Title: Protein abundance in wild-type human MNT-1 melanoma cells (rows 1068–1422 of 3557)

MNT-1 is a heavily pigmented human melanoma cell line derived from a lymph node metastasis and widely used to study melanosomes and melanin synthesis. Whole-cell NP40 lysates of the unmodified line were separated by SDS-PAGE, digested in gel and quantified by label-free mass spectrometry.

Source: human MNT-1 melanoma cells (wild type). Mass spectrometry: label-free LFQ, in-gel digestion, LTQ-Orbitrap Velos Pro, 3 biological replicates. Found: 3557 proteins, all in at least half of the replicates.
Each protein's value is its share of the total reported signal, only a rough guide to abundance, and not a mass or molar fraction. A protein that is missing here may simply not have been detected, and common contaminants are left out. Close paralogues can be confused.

gene	description	amount (%)	found in
MED15	Mediator of RNA polymerase II transcription subunit 15	0.017	3/3
CD2BP2	CD2 antigen cytoplasmic tail-binding protein 2	0.017	3/3
CAPZB	F-actin-capping protein subunit beta	0.017	3/3
TECR	Very-long-chain enoyl-CoA reductase	0.017	3/3
HEXA	Beta-hexosaminidase subunit alpha	0.017	3/3
USP24	Ubiquitin carboxyl-terminal hydrolase 24	0.017	3/3
YARS2	Tyrosine--tRNA ligase, mitochondrial	0.017	3/3
CAST	Calpastatin	0.017	3/3
PPA1	Inorganic pyrophosphatase	0.017	3/3
SNRPB/SNRPN	Small nuclear ribonucleoprotein-associated proteins B and B'	0.017	3/3
PIK3R4	Phosphoinositide 3-kinase regulatory subunit 4	0.017	3/3
ASNS	Asparagine synthetase [glutamine-hydrolyzing]	0.017	3/3
IVD	Isovaleryl-CoA dehydrogenase, mitochondrial	0.017	3/3
DDX20	Probable ATP-dependent RNA helicase DDX20	0.017	3/3
SPR	Sepiapterin reductase	0.017	3/3
USP9X	Ubiquitin carboxyl-terminal hydrolase 9X	0.017	3/3
LANCL1	Glutathione S-transferase LANCL1	0.017	3/3
CLINT1	Clathrin interactor 1	0.017	3/3
OPTN	Optineurin	0.017	3/3
MAGED2	Melanoma-associated antigen D2	0.017	3/3
UBXN7	UBX domain-containing protein 7	0.017	3/3
SLC25A6	ADP/ATP translocase 3	0.017	3/3
FDXR	NADPH:adrenodoxin oxidoreductase, mitochondrial	0.017	3/3
ACBD3	Golgi resident protein GCP60	0.016	3/3
SH3GLB1	Endophilin-B1	0.016	3/3
HDHD5	Haloacid dehalogenase-like hydrolase domain-containing 5	0.016	3/3
TARS2	Threonine--tRNA ligase, mitochondrial	0.016	3/3
ECHS1	Enoyl-CoA hydratase, mitochondrial	0.016	3/3
ACOT9	Acyl-coenzyme A thioesterase 9, mitochondrial	0.016	3/3
SRP68	Signal recognition particle subunit SRP68	0.016	3/3
PWP1	Periodic tryptophan protein 1 homolog	0.016	3/3
GRSF1	G-rich sequence factor 1	0.016	3/3
ELP1	Elongator complex protein 1	0.016	3/3
HPRT1	Hypoxanthine-guanine phosphoribosyltransferase	0.016	3/3
CTBP2	C-terminal-binding protein 2	0.016	3/3
CPVL	Probable serine carboxypeptidase CPVL	0.016	3/3
KLC1	Kinesin light chain 1	0.016	3/3
PPFIA1	Liprin-alpha-1	0.016	3/3
ETFA	Electron transfer flavoprotein subunit alpha, mitochondrial	0.016	3/3
EIF2B5	Translation initiation factor eIF2B subunit epsilon	0.016	3/3
ECPAS	Proteasome adapter and scaffold protein ECM29	0.016	3/3
GNPDA1	Glucosamine-6-phosphate deaminase 1	0.016	3/3
ARPC3	Actin-related protein 2/3 complex subunit 3	0.016	3/3
SMARCC1	SWI/SNF complex subunit SMARCC1	0.016	3/3
IDI1	Isopentenyl-diphosphate Delta-isomerase 1	0.016	3/3
DNAJA4	DnaJ homolog subfamily A member 4	0.016	3/3
MTREX	Exosome RNA helicase MTR4	0.016	3/3
RCC2	Protein RCC2	0.016	3/3
HM13	Signal peptide peptidase	0.016	3/3
EIF3I	Eukaryotic translation initiation factor 3 subunit I	0.016	3/3
TRMT10C	tRNA methyltransferase 10 homolog C	0.016	3/3
NCAPH	Condensin complex subunit 2	0.016	3/3
RPL23	Large ribosomal subunit protein uL14	0.016	3/3
SNRPA1	U2 small nuclear ribonucleoprotein A'	0.016	3/3
PSMB1	Proteasome subunit beta type-1	0.016	3/3
HADH	Hydroxyacyl-coenzyme A dehydrogenase, mitochondrial	0.016	3/3
RRAGC/RRAGD	Ras-related GTP-binding protein C	0.016	3/3
MRPL37	Large ribosomal subunit protein mL37	0.016	3/3
AFG3L2	Mitochondrial inner membrane m-AAA protease component AFG3L2	0.016	3/3
SNX9	Sorting nexin-9	0.016	3/3
YBX3	Y-box-binding protein 3	0.016	3/3
RAE1	mRNA export factor RAE1	0.016	3/3
AASS	Alpha-aminoadipic semialdehyde synthase, mitochondrial	0.016	3/3
SART1	U4/U6.U5 tri-snRNP-associated protein 1	0.016	3/3
TPT1	Translationally-controlled tumor protein	0.016	3/3
DDX42	ATP-dependent RNA helicase DDX42	0.016	3/3
MTCH2	Mitochondrial carrier homolog 2	0.016	3/3
FUBP3	Far upstream element-binding protein 3	0.016	3/3
THUMPD1	THUMP domain-containing protein 1	0.016	3/3
SRRM1	Serine/arginine repetitive matrix protein 1	0.016	3/3
SIN3A	Paired amphipathic helix protein Sin3a	0.016	3/3
NAGA	Alpha-N-acetylgalactosaminidase	0.016	3/3
LIMA1	LIM domain and actin-binding protein 1	0.016	3/3
THRAP3	Thyroid hormone receptor-associated protein 3	0.016	3/3
PELO	Protein pelota homolog	0.016	3/3
PSMD14	26S proteasome non-ATPase regulatory subunit 14	0.016	3/3
ANP32E	Acidic leucine-rich nuclear phosphoprotein 32 family member E	0.016	3/3
NDUFA13	NADH dehydrogenase [ubiquinone] 1 alpha subcomplex subunit 13	0.016	3/3
MYDGF	Myeloid-derived growth factor	0.016	3/3
PLAA	Phospholipase A-2-activating protein	0.016	3/3
PYGB	Glycogen phosphorylase, brain form	0.015	3/3
HMGB3	High mobility group protein B3	0.015	3/3
ANO6	Anoctamin-6	0.015	3/3
DSTYK	Dual serine/threonine and tyrosine protein kinase	0.015	3/3
G3BP2	Ras GTPase-activating protein-binding protein 2	0.015	3/3
HEXB	Beta-hexosaminidase subunit beta	0.015	3/3
RHEB	GTP-binding protein Rheb	0.015	3/3
ARFGEF2	Brefeldin A-inhibited guanine nucleotide-exchange protein 2	0.015	3/3
SLC7A1	High affinity cationic amino acid transporter 1	0.015	3/3
SOX10	Transcription factor SOX-10	0.015	3/3
CAPZA2	F-actin-capping protein subunit alpha-2	0.015	3/3
DPP7	Dipeptidyl peptidase 2	0.015	3/3
DLAT	Dihydrolipoyllysine-residue acetyltransferase component of pyruvate dehydrogenase complex, mitochondrial	0.015	3/3
RNF20	E3 ubiquitin-protein ligase BRE1A	0.015	3/3
MRPS9	Small ribosomal subunit protein uS9m	0.015	3/3
BICD2	Protein bicaudal D homolog 2	0.015	3/3
SEC16A	Protein transport protein Sec16A	0.015	3/3
RAB2A/RAB2B	Ras-related protein Rab-2A	0.015	3/3
AP2M1	AP-2 complex subunit mu	0.015	3/3
PON2	Serum paraoxonase/arylesterase 2	0.015	3/3
NUTF2	Nuclear transport factor 2	0.015	3/3
ERO1A	ERO1-like protein alpha	0.015	3/3
WDR44	WD repeat-containing protein 44	0.015	3/3
PRKACB	cAMP-dependent protein kinase catalytic subunit beta	0.015	3/3
WASL	Actin nucleation-promoting factor WASL	0.015	3/3
SLC35B2	Adenosine 3'-phospho 5'-phosphosulfate transporter 1	0.015	3/3
HINT1	Adenosine 5'-monophosphoramidase HINT1	0.015	3/3
AKR1A1	Aldo-keto reductase family 1 member A1	0.015	3/3
SRI	Sorcin	0.015	3/3
PSAP	Prosaposin	0.015	3/3
MMS19	MMS19 nucleotide excision repair protein homolog	0.015	3/3
VAMP3	Vesicle-associated membrane protein 3	0.015	3/3
HARS2	Histidine--tRNA ligase, mitochondrial	0.015	3/3
SEPTIN6	Septin-6	0.015	3/3
CAT	Catalase	0.015	3/3
ABHD11	sn-1-specific diacylglycerol lipase ABHD11	0.015	3/3
TBL1XR1/TBL1X	F-box-like/WD repeat-containing protein TBL1XR1	0.015	3/3
MRI1	Methylthioribose-1-phosphate isomerase	0.015	3/3
RETSAT	All-trans-retinol 13,14-reductase	0.015	3/3
MRPS27	Small ribosomal subunit protein mS27	0.015	3/3
NPC2	NPC intracellular cholesterol transporter 2	0.015	3/3
CPD	Carboxypeptidase D	0.015	3/3
TMED10	Transmembrane emp24 domain-containing protein 10	0.015	3/3
DNAJC3	DnaJ homolog subfamily C member 3	0.015	3/3
WNK1	Serine/threonine-protein kinase WNK1	0.015	3/3
ACSS2	Acetyl-coenzyme A synthetase, cytoplasmic	0.015	3/3
ARMT1	Damage-control phosphatase ARMT1	0.015	3/3
DDX24	ATP-dependent RNA helicase DDX24	0.015	3/3
CLPB	Mitochondrial disaggregase	0.015	3/3
TNPO2	Transportin-2	0.015	3/3
AAAS	Aladin	0.015	3/3
VPS4B	Vacuolar protein sorting-associated protein 4B	0.015	3/3
COLGALT1	Procollagen galactosyltransferase 1	0.015	3/3
CARM1	Histone-arginine methyltransferase CARM1	0.015	3/3
ADK	Adenosine kinase	0.015	3/3
RCN2	Reticulocalbin-2	0.015	3/3
ILKAP	Integrin-linked kinase-associated serine/threonine phosphatase 2C	0.015	3/3
WASHC4	WASH complex subunit 4	0.015	3/3
CUL4B	Cullin-4B	0.015	3/3
TUBB6	Tubulin beta-6 chain	0.015	3/3
PLA2G4A	Cytosolic phospholipase A2	0.015	3/3
SEPTIN11	Septin-11	0.015	3/3
XPO5	Exportin-5	0.015	3/3
SEC31A	Protein transport protein Sec31A	0.015	3/3
SEPTIN10	Septin-10	0.015	3/3
LBR	Delta(14)-sterol reductase LBR	0.015	3/3
NCAPG	Condensin complex subunit 3	0.015	3/3
DIDO1	Death-inducer obliterator 1	0.015	3/3
LEO1	RNA polymerase-associated protein LEO1	0.015	3/3
PAPSS1	Bifunctional 3'-phosphoadenosine 5'-phosphosulfate synthase 1	0.015	3/3
SH3BGRL	Adapter SH3BGRL	0.015	3/3
PAPOLA	Poly(A) polymerase alpha	0.014	3/3
ANP32B	Acidic leucine-rich nuclear phosphoprotein 32 family member B	0.014	3/3
RIC8A	Chaperone Ric-8A	0.014	3/3
PRKD3	Serine/threonine-protein kinase D3	0.014	3/3
ARF5	ADP-ribosylation factor 5	0.014	3/3
MARCKSL1	MARCKS-related protein	0.014	3/3
UBE3A	Ubiquitin-protein ligase E3A	0.014	3/3
GNAI1	Guanine nucleotide-binding protein G(i) subunit alpha-1	0.014	3/3
DDX39A	ATP-dependent RNA helicase DDX39A	0.014	3/3
GEMIN5	Gem-associated protein 5	0.014	3/3
GLUL	Glutamine synthetase	0.014	3/3
ATP13A1	Endoplasmic reticulum transmembrane helix translocase	0.014	3/3
PTPN11	Tyrosine-protein phosphatase non-receptor type 11	0.014	3/3
IPO4	Importin-4	0.014	3/3
VPS18	Vacuolar protein sorting-associated protein 18 homolog	0.014	3/3
CDC5L	Cell division cycle 5-like protein	0.014	3/3
TEX264	Testis-expressed protein 264	0.014	3/3
CELF2	CUGBP Elav-like family member 2	0.014	3/3
SSR1	Translocon-associated protein subunit alpha	0.014	3/3
TRNT1	CCA tRNA nucleotidyltransferase 1, mitochondrial	0.014	3/3
CDK1	Cyclin-dependent kinase 1	0.014	3/3
GNL3	Guanine nucleotide-binding protein-like 3	0.014	3/3
CPSF6	Cleavage and polyadenylation specificity factor subunit 6	0.014	3/3
PPP1R12A	Protein phosphatase 1 regulatory subunit 12A	0.014	3/3
SEC24A	Protein transport protein Sec24A	0.014	3/3
CIAPIN1	Anamorsin	0.014	3/3
FKBP15	FK506-binding protein 15	0.014	3/3
RRM1	Ribonucleoside-diphosphate reductase large subunit	0.014	3/3
SKP1	S-phase kinase-associated protein 1	0.014	3/3
HUWE1	E3 ubiquitin-protein ligase HUWE1	0.014	3/3
RAC1/RAC3/RAC2	Ras-related C3 botulinum toxin substrate 1	0.014	3/3
TP53BP1	TP53-binding protein 1	0.014	3/3
GBF1	Golgi-specific brefeldin A-resistance guanine nucleotide exchange factor 1	0.014	3/3
KIT	Mast/stem cell growth factor receptor Kit	0.014	3/3
AP3M1	AP-3 complex subunit mu-1	0.014	3/3
TMOD3	Tropomodulin-3	0.014	3/3
NPM3	Nucleoplasmin-3	0.014	3/3
GNG12	Guanine nucleotide-binding protein G(I)/G(S)/G(O) subunit gamma-12	0.014	3/3
ILF3	Interleukin enhancer-binding factor 3	0.014	3/3
MYLK	Myosin light chain kinase, smooth muscle	0.014	3/3
NDRG3	Protein NDRG3	0.014	3/3
MAN2A1	Alpha-mannosidase 2	0.014	3/3
IWS1	Protein IWS1 homolog	0.014	3/3
NOMO2/NOMO3	BOS complex subunit NOMO2	0.014	3/3
MAGOHB/MAGOH	Protein mago nashi homolog 2	0.014	3/3
HSD17B10	3-hydroxyacyl-CoA dehydrogenase type-2	0.014	3/3
SLIRP	SRA stem-loop-interacting RNA-binding protein, mitochondrial	0.014	3/3
TSPAN3	Tetraspanin-3	0.014	3/3
EGLN1	Egl nine homolog 1	0.014	3/3
ROCK2	Rho-associated protein kinase 2	0.014	3/3
RPS6KA3	Ribosomal protein S6 kinase alpha-3	0.014	3/3
POLD2	DNA polymerase delta subunit 2	0.014	3/3
MCMBP	Mini-chromosome maintenance complex-binding protein	0.014	3/3
COASY	Bifunctional coenzyme A synthase	0.014	3/3
MMP14	Matrix metalloproteinase-14	0.014	3/3
TMEM163	Transmembrane protein 163	0.014	3/3
TRANK1	TPR and ankyrin repeat-containing protein 1	0.014	2/3
ALDH5A1	Succinate-semialdehyde dehydrogenase, mitochondrial	0.014	3/3
WASH3P/WASH2P/WASH6P/…	Putative WAS protein family homolog 3	0.014	3/3
TMEM245	Transmembrane protein 245	0.014	3/3
ACY1	Aminoacylase-1	0.014	3/3
POLR2A	DNA-directed RNA polymerase II subunit RPB1	0.014	3/3
VBP1	Prefoldin subunit 3	0.014	3/3
PIGS	GPI-anchor transamidase component PIGS	0.014	3/3
SCP2	Sterol carrier protein 2	0.014	3/3
CSTF1	Cleavage stimulation factor subunit 1	0.014	3/3
NHERF1	Na(+)/H(+) exchange regulatory cofactor NHE-RF1	0.014	3/3
MLANA	Melanoma antigen recognized by T-cells 1	0.014	3/3
ARL1	ADP-ribosylation factor-like protein 1	0.014	3/3
MTHFD1L	Monofunctional C1-tetrahydrofolate synthase, mitochondrial	0.014	3/3
S100A11	Protein S100-A11	0.014	3/3
EPG5	Ectopic P granules protein 5 homolog	0.014	3/3
GTPBP4	GTP-binding protein 4	0.014	3/3
CHD1L	Chromodomain-helicase-DNA-binding protein 1-like	0.014	3/3
PELP1	Proline-, glutamic acid- and leucine-rich protein 1	0.014	3/3
CMPK1	UMP-CMP kinase	0.014	3/3
ELAC2	Zinc phosphodiesterase ELAC protein 2	0.013	3/3
PRPSAP1	Phosphoribosyl pyrophosphate synthase-associated protein 1	0.013	3/3
HTATSF1	17S U2 SnRNP complex component HTATSF1	0.013	3/3
FTH1	Ferritin heavy chain	0.013	3/3
HLA-A	HLA class I histocompatibility antigen, A alpha chain	0.013	3/3
PGLS	6-phosphogluconolactonase	0.013	3/3
TOR1AIP1	Torsin-1A-interacting protein 1	0.013	3/3
CYFIP1	Cytoplasmic FMR1-interacting protein 1	0.013	3/3
AK1	Adenylate kinase isoenzyme 1	0.013	3/3
CERS2	Ceramide synthase 2	0.013	3/3
GNAI3	Guanine nucleotide-binding protein G(i) subunit alpha-3	0.013	3/3
GGCX	Vitamin K-dependent gamma-carboxylase	0.013	3/3
PNPT1	Polyribonucleotide nucleotidyltransferase 1, mitochondrial	0.013	3/3
SNX17	Sorting nexin-17	0.013	3/3
EPS8	Epidermal growth factor receptor kinase substrate 8	0.013	3/3
PSMB5	Proteasome subunit beta type-5	0.013	3/3
CDK5RAP3	CDK5 regulatory subunit-associated protein 3	0.013	3/3
OXA1L	Mitochondrial inner membrane protein OXA1L	0.013	3/3
UTP20	Small subunit processome component 20 homolog	0.013	3/3
MBOAT7	Membrane-bound acylglycerophosphatidylinositol O-acyltransferase MBOAT7	0.013	3/3
ATP5MK	ATP synthase F(0) complex subunit k, mitochondrial	0.013	3/3
AMPD2	AMP deaminase 2	0.013	3/3
MYO9B	Unconventional myosin-IXb	0.013	3/3
RAB13	Ras-related protein Rab-13	0.013	3/3
PIP4K2A	Phosphatidylinositol 5-phosphate 4-kinase type-2 alpha	0.013	3/3
RPS10	Small ribosomal subunit protein eS10	0.013	3/3
RTCA	RNA 3'-terminal phosphate cyclase	0.013	3/3
RPA1	Replication protein A 70 kDa DNA-binding subunit	0.013	3/3
NDUFB10	NADH dehydrogenase [ubiquinone] 1 beta subcomplex subunit 10	0.013	3/3
PTCD3	Small ribosomal subunit protein mS39	0.013	3/3
TBRG4	FAST kinase domain-containing protein 4	0.013	3/3
LRRC40	Leucine-rich repeat-containing protein 40	0.013	3/3
STX7	Syntaxin-7	0.013	3/3
RAP2B/RAP2A	Ras-related protein Rap-2b	0.013	3/3
POLD1	DNA polymerase delta catalytic subunit	0.013	3/3
DNAJC2	DnaJ homolog subfamily C member 2	0.013	3/3
OCRL	Inositol polyphosphate 5-phosphatase OCRL	0.013	3/3
ASH2L	Set1/Ash2 histone methyltransferase complex subunit ASH2	0.013	3/3
IVNS1ABP	Influenza virus NS1A-binding protein	0.013	3/3
PAFAH1B2	Platelet-activating factor acetylhydrolase IB subunit alpha2	0.013	3/3
SNX8	Sorting nexin-8	0.013	3/3
ACP1	Low molecular weight phosphotyrosine protein phosphatase	0.013	3/3
VPS16	Vacuolar protein sorting-associated protein 16 homolog	0.013	3/3
PICALM	Phosphatidylinositol-binding clathrin assembly protein	0.013	3/3
MON2	Protein MON2 homolog	0.013	3/3
EIF2B3	Translation initiation factor eIF2B subunit gamma	0.013	3/3
DTYMK	Thymidylate kinase	0.013	3/3
MAP2K1	Dual specificity mitogen-activated protein kinase kinase 1	0.013	3/3
RBM39	RNA-binding protein 39	0.013	3/3
SEC23B	Protein transport protein Sec23B	0.013	3/3
PBXIP1	Pre-B-cell leukemia transcription factor-interacting protein 1	0.013	3/3
PRPSAP2	Phosphoribosyl pyrophosphate synthase-associated protein 2	0.013	3/3
ATP5ME	ATP synthase F(0) complex subunit e, mitochondrial	0.013	3/3
DIAPH2	Protein diaphanous homolog 2	0.013	3/3
MAPK3	Mitogen-activated protein kinase 3	0.013	3/3
ITPR3	Inositol 1,4,5-trisphosphate-gated calcium channel ITPR3	0.013	3/3
LPCAT1	Lysophosphatidylcholine acyltransferase 1	0.013	3/3
SRSF11	Serine/arginine-rich splicing factor 11	0.013	3/3
DDX3X	ATP-dependent RNA helicase DDX3X	0.013	3/3
SLC4A1AP	Kanadaptin	0.013	3/3
PFDN5	Prefoldin subunit 5	0.013	3/3
BPNT2	Golgi-resident adenosine 3',5'-bisphosphate 3'-phosphatase	0.013	3/3
ARHGAP17	Rho GTPase-activating protein 17	0.013	3/3
FANCD2	Fanconi anemia group D2 protein	0.013	3/3
TERF2IP	Telomeric repeat-binding factor 2-interacting protein 1	0.013	3/3
FKBP3	Peptidyl-prolyl cis-trans isomerase FKBP3	0.013	3/3
TBC1D5	TBC1 domain family member 5	0.013	3/3
SLC25A12	Electrogenic aspartate/glutamate antiporter SLC25A12, mitochondrial	0.013	3/3
CYCS	Cytochrome c	0.013	3/3
NSUN5	28S rRNA (cytosine-C(5))-methyltransferase	0.013	3/3
VRK1	Serine/threonine-protein kinase VRK1	0.013	3/3
ACACA	Acetyl-CoA carboxylase 1	0.013	3/3
HELLS	Lymphoid-specific helicase	0.012	3/3
RHOT2	Mitochondrial Rho GTPase 2	0.012	3/3
TDRD7	Tudor domain-containing protein 7	0.012	3/3
PSME2	Proteasome activator complex subunit 2	0.012	3/3
BLVRA	Biliverdin reductase A	0.012	3/3
PDLIM7	PDZ and LIM domain protein 7	0.012	3/3
CTNNBL1	Beta-catenin-like protein 1	0.012	3/3
RPS21	Small ribosomal subunit protein eS21	0.012	3/3
TACC1	Transforming acidic coiled-coil-containing protein 1	0.012	3/3
BAG3	BAG family molecular chaperone regulator 3	0.012	3/3
C5orf22	UPF0489 protein C5orf22	0.012	3/3
NAB2	NGFI-A-binding protein 2	0.012	3/3
PRUNE2	Protein prune homolog 2	0.012	3/3
TOMM40	Mitochondrial import receptor subunit TOM40 homolog	0.012	3/3
RPS15A	Small ribosomal subunit protein uS8	0.012	3/3
ABCF3	ATP-binding cassette sub-family F member 3	0.012	3/3
LAMC1	Laminin subunit gamma-1	0.012	3/3
GSDME	Gasdermin-E	0.012	3/3
RAB3GAP2	Rab3 GTPase-activating protein non-catalytic subunit	0.012	3/3
YTHDF3	YTH domain-containing family protein 3	0.012	3/3
RANBP10	Ran-binding protein 10	0.012	3/3
GGH	Gamma-glutamyl hydrolase	0.012	3/3
EHD4	EH domain-containing protein 4	0.012	3/3
MTOR	Serine/threonine-protein kinase mTOR	0.012	3/3
PREP	Prolyl endopeptidase	0.012	3/3
SEPTIN8	Septin-8	0.012	3/3
UBR4	E3 ubiquitin-protein ligase UBR4	0.012	3/3
NUP214	Nuclear pore complex protein Nup214	0.012	3/3
CTBP1	C-terminal-binding protein 1	0.012	3/3
QKI	KH domain-containing RNA-binding protein QKI	0.012	3/3
DIP2B	Disco-interacting protein 2 homolog B	0.012	3/3
TSPAN10	Tetraspanin-10	0.012	3/3
DARS2	Aspartate--tRNA ligase, mitochondrial	0.012	3/3
RMDN2	Regulator of microtubule dynamics protein 2	0.012	3/3
DAXX	Death domain-associated protein 6	0.012	3/3
EIF2S1	Eukaryotic translation initiation factor 2 subunit 1	0.012	3/3
CALCOCO2	Calcium-binding and coiled-coil domain-containing protein 2	0.012	2/3
TRMT6	tRNA (adenine(58)-N(1))-methyltransferase non-catalytic subunit TRM6	0.012	3/3
SGTA	Small glutamine-rich tetratricopeptide repeat-containing protein alpha	0.012	3/3
QRICH1	Transcriptional regulator QRICH1	0.012	3/3
GNL1	Guanine nucleotide-binding protein-like 1	0.012	3/3
EIF2B4	Translation initiation factor eIF2B subunit delta	0.012	3/3
ACAD9	Complex I assembly factor ACAD9, mitochondrial	0.012	3/3
MFN1	Mitofusin-1	0.012	3/3
PATL1	Protein PAT1 homolog 1	0.012	3/3
SNX6	Sorting nexin-6	0.012	3/3
MET	Hepatocyte growth factor receptor	0.012	3/3
POFUT1	GDP-fucose protein O-fucosyltransferase 1	0.012	3/3
NEMF	Ribosome quality control complex subunit NEMF	0.012	3/3
SRPK1	SRSF protein kinase 1	0.012	3/3
CHM	Rab proteins geranylgeranyltransferase component A 1	0.012	3/3
TMEM214	Transmembrane protein 214	0.012	3/3
MGST3	Glutathione S-transferase 3, mitochondrial	0.012	3/3
CALM3/CALM2/CALM1	Calmodulin-3	0.012	3/3
MPST	3-mercaptopyruvate sulfurtransferase	0.012	3/3
PFDN2	Prefoldin subunit 2	0.012	3/3